Title: Schizosaccharomyces pombe ytm1, Ribosome biogenesis protein ytm1

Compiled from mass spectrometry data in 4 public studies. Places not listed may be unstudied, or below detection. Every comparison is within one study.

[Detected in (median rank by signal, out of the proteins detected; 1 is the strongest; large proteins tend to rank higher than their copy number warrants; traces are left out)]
- cultured cells | no. 940 of 2400 (3 studies, 890 to 1500)

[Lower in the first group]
- Schizosaccharomyces pombe whole-cell lysates; phosphate-free medium for 4 h vs before starvation: 1.4x
- Schizosaccharomyces pombe whole-cell lysates; phosphate-free medium for 8 h vs before starvation: 1.9x
- Schizosaccharomyces pombe whole-cell lysates; phosphate-free medium for 12 h vs before starvation: 2.1x
- Schizosaccharomyces pombe whole-cell lysates; phosphate-free medium for 24 h vs before starvation: 1.9x